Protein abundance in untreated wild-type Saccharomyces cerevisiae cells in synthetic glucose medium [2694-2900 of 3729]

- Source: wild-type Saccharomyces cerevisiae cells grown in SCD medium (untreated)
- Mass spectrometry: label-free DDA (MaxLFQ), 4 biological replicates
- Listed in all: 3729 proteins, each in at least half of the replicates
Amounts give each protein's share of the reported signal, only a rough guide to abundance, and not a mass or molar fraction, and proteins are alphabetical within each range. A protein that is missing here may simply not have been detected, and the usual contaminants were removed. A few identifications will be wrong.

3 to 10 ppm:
gene	protein_name
ABZ2	Aminodeoxychorismate lyase
ACF4	Assembly-complementing factor 4
ADH4	Alcohol dehydrogenase 4
AI1	Putative COX1/OXI3 intron 1 protein
AIM14	Probable metalloreductase AIM14
AIR2	Protein AIR2
ALG13	UDP-N-acetylglucosamine transferase subunit ALG13
ALY1	Arrestin-related trafficking adapter 6
APS1	AP-1 complex subunit sigma-1
ARA2	D-arabinose 1-dehydrogenase
ASK1	DASH complex subunit ASK1
ATG44	Mitofissin
AUR1	Inositol phosphorylceramide synthase catalytic subunit AUR1
BER1	SRR1-like protein BER1
BNI1	Protein BNI1
BOL3	BolA-like protein 3
BRE2	COMPASS component BRE2
BRL1	Nucleus export protein BRL1
BUD14	Bud site selection protein 14
BUL2	Ubiquitin ligase-binding protein BUL2
CAB5	Dephospho-CoA kinase CAB5
CAC2	Chromatin assembly factor 1 subunit B
CAT5	5-demethoxyubiquinone hydroxylase, mitochondrial
CBP2	Cytochrome B pre-mRNA-processing protein 2
CCM1	Mitochondrial 15S rRNA processing factor CCM1
CDC123	Translation initiation factor eIF2 assembly protein
CDC25	Cell division control protein 25
CFT2	Cleavage factor two protein 2
CHS2	Chitin synthase 2
CMC1	COX assembly mitochondrial protein
COA6	Cytochrome c oxidase assembly factor 6
COG6	Conserved oligomeric Golgi complex subunit 6
COQ11	MIOREX complex component 2
COQ3	Ubiquinone biosynthesis O-methyltransferase, mitochondrial
COS1/COS4/COS3/…	Protein COS1
COX20	Cytochrome c oxidase assembly protein COX20, mitochondrial
CPP1	Lipid-anchored plasma membrane protein CPP1
CPR2	Peptidyl-prolyl cis-trans isomerase B
CTK1	CTD kinase subunit alpha
CTK2	CTD kinase subunit beta
CUE4	CUE domain-containing protein CUE4
CYK3	Cytokinesis protein 3
DAD3	DASH complex subunit DAD3
DEP1	Transcriptional regulatory protein DEP1
DHR2	Probable ATP-dependent RNA helicase DHR2
DIA4	Serine--tRNA ligase, mitochondrial
DPB2	DNA polymerase epsilon subunit B
DSF2	Protein DSF2
DSS4	Protein DSS4
EBS1	Nonsense-mediated mRNA decay factor EBS1
ECM25	Protein ECM25
ELO1	Fatty acid elongase 1
ERP3	Protein ERP3
ERP5	Protein ERP5
ERP6	Protein ERP6
ERV2	FAD-linked sulfhydryl oxidase ERV2
FAU1	5-formyltetrahydrofolate cyclo-ligase
FLC1	Flavin carrier protein 1
FLC3	Putative flavin carrier protein 3
FMP25	Protein FMP25, mitochondrial
FMP30	N-acyl-phosphatidylethanolamine-hydrolyzing phospholipase D, mitochondrial
FRE1	Ferric/cupric reductase transmembrane component 1
FRQ1	Calcium-binding protein NCS-1
FYV7	rRNA-processing protein FYV7
GCR2	Glycolytic genes transcriptional activator GCR2
GID8	GID complex subunit 8
GLE1	mRNA export factor GLE1
GPI11	Glycosylphosphatidylinositol anchor biosynthesis protein 11
GPN3	GPN-loop GTPase 3
GPT2	Glycerol-3-phosphate O-acyltransferase 2
GTT3	Glutathione transferase 3
GUP1	Membrane-bound O-acyltransferase GUP1
GYP7	GTPase-activating protein GYP7
HAA1	Transcriptional activator HAA1
HAP2	Transcriptional activator HAP2
HEM4	Uroporphyrinogen-III synthase
HMX1	Heme-binding protein HMX1
HRT1	RING-box protein HRT1
HSL1	Probable serine/threonine-protein kinase HSL1
HTL1	High temperature lethal protein 1
IFM1	Translation initiation factor IF-2, mitochondrial
IGO2	mRNA stability protein IGO2
INO2	Protein INO2
IOC3	ISWI one complex protein 3
IRR1	Cohesin subunit SCC3
JAC1	J-type co-chaperone JAC1, mitochondrial
JEM1	DnaJ-like chaperone JEM1
KSS1	Mitogen-activated protein kinase KSS1
LAG2	Cullin-associated NEDD8-dissociated protein 1 homolog
LEA1	U2 small nuclear ribonucleoprotein A'
LGE1	Transcriptional regulatory protein LGE1
LIP2	Octanoyltransferase, mitochondrial
MCM1	Pheromone receptor transcription factor
MED11	Mediator of RNA polymerase II transcription subunit 11
MET14	Adenylyl-sulfate kinase
MIT1	Transcriptional regulator MIT1
MIX14	Mitochondrial intermembrane space cysteine motif-containing protein MIX14
MMM1	Maintenance of mitochondrial morphology protein 1
MOD5	tRNA dimethylallyltransferase
MRL1	Mannose 6-phosphate receptor-like protein 1
MRM1	rRNA methyltransferase 1, mitochondrial
MRPL37	Large ribosomal subunit protein mL54
MSC1	Meiotic sister chromatid recombination protein 1
NAS2	Probable 26S proteasome regulatory subunit p27
NBP2	NAP1-binding protein 2
NCS6	Cytoplasmic tRNA 2-thiolation protein 1
NGR1	Negative growth regulatory protein NGR1
NMA2	Nicotinamide/nicotinic acid mononucleotide adenylyltransferase 2
NTA1	Protein N-terminal amidase
NUT2	Mediator of RNA polymerase II transcription subunit 10
ORC5	Origin recognition complex subunit 5
PAD1	Flavin prenyltransferase PAD1, mitochondrial
PAH1	Phosphatidic acid phosphohydrolase 1
PDC2	Protein PDC2
PDR15	ATP-dependent permease PDR15
PDR17	Phosphatidylinositol transfer protein PDR17
PEF1	Peflin
PEP12	Syntaxin PEP12
PEX13	Peroxisomal membrane protein PEX13
PGA1	GPI mannosyltransferase 2 subunit PGA1
PHO87	Inorganic phosphate transporter PHO87
PIF1	ATP-dependent DNA helicase PIF1
PLP1	Phosducin-like protein 1
PMT3	Dolichyl-phosphate-mannose--protein mannosyltransferase 3
POF1	Nicotinamide mononucleotide adenylyltransferase
POP5	Ribonuclease P/MRP protein subunit POP5
POP8	Ribonucleases P/MRP protein subunit POP8
PPH3	Serine/threonine-protein phosphatase 4 catalytic subunit
PPM2	tRNA wybutosine-synthesizing protein 4
PRM8/PRM9	Pheromone-regulated membrane protein 8
PRP21	Pre-mRNA-splicing factor PRP21
PRP28	Pre-mRNA-splicing ATP-dependent RNA helicase PRP28
PRP4	U4/U6 small nuclear ribonucleoprotein PRP4
PRP40	Pre-mRNA-processing protein PRP40
PRP45	Pre-mRNA-processing protein 45
PSK2	Serine/threonine-protein kinase PSK2
PTC4	Protein phosphatase 2C homolog 4
PTI1	Protein PTI1
PUS9	tRNA pseudouridine(32) synthase, mitochondrial
RAM1	Protein farnesyltransferase subunit beta
RAV1	Regulator of V-ATPase in vacuolar membrane protein 1
RBS1	RNA-binding suppressor of PAS kinase protein 1
REF2	RNA end formation protein 2
RIB2	Bifunctional protein RIB2
RIC1	Guanine nucleotide exchange factor subunit RIC1
RIM20	pH-response regulator protein palA/RIM20
RLF2	Chromatin assembly factor 1 subunit A
RNH201	Ribonuclease H2 subunit A
RPM2	Ribonuclease P protein component, mitochondrial
RQT4	RQC trigger complex subunit RQT4
RRP14	Ribosomal RNA-processing protein 14
RSC1	Chromatin structure-remodeling complex subunit RSC1
RTC3	Restriction of telomere capping protein 3
RTG1	Retrograde regulation protein 1
SEA4	SEH-associated protein 4
SIW14	Inositol diphosphatase SIW14
SKO1	CRE-binding bZIP protein SKO1
SKY1	Serine/threonine-protein kinase SKY1
SMX3	Small nuclear ribonucleoprotein F
SNA3	Protein SNA3
SNF6	Transcription regulatory protein SNF6
SPT7	SAGA complex subunit SPT7
SRB6	Mediator of RNA polymerase II transcription subunit 22
SRB7	Mediator of RNA polymerase II transcription subunit 21
SSE2	Heat shock protein homolog SSE2
SSL2	General transcription and DNA repair factor IIH helicase/translocase subunit XPB/SSL2
TAF3	Transcription initiation factor TFIID subunit 3
TIM18	Mitochondrial import inner membrane translocase subunit TIM18
TMC1	AN1-type zinc finger protein TMC1
TOA1	Transcription initiation factor IIA large subunit
TPK3	cAMP-dependent protein kinase type 3
TPO5	Polyamine transporter TPO5
TRM12	tRNA wybutosine-synthesizing protein 2
TRR2	Thioredoxin reductase 2, mitochondrial
TRS23	Trafficking protein particle complex subunit 23
TSR3	18S rRNA aminocarboxypropyltransferase
TVP23	Golgi apparatus membrane protein TVP23
TY1B-ER1	Transposon Ty1-ER1 Gag-Pol polyprotein
TY1B-PL/TY1B-LR2	Transposon Ty1-PL Gag-Pol polyprotein
UBC6	Ubiquitin-conjugating enzyme E2 6
UBP12	Ubiquitin carboxyl-terminal hydrolase 12
VHT1	Vitamin H transporter
VMA22	Vacuolar ATPase assembly protein VMA22
VPS33	Vacuolar protein sorting-associated protein 33
VPS41	Vacuolar protein sorting-associated protein 41
VPS52	Vacuolar protein sorting-associated protein 52
VRG4	GDP-mannose transporter 1
VTC5	Vacuole transporter chaperone complex subunit 5
XDJ1	DnaJ protein homolog XDJ1
YBL029C-A	UPF0768 protein YBL029C-A
YBP2	YAP1-binding protein 2
YCH1	CDC25-like phosphatase YCH1
YDR391C	Uncharacterized protein YDR391C
YEH2	Sterol esterase 2
YGL140C	Uncharacterized membrane protein YGL140C
YKL023W	Uncharacterized protein YKL023W
YLR108C	BTB/POZ domain-containing protein YLR108C
YML131W	Uncharacterized membrane protein YML131W
YND1	Golgi apyrase
YNL050C	Uncharacterized protein YNL050C
YNL320W	Uncharacterized membrane protein YNL320W
YNR040W	Uncharacterized protein YNR040W
YOR020W-A	Uncharacterized protein YOR020W-A
YOR1	Oligomycin resistance ATP-dependent permease YOR1
YOR238W	Uncharacterized protein YOR238W
YPQ1	Vacuolar lysine transporter YPQ1
YPR098C	Uncharacterized mitochondrial outer membrane protein YPR098C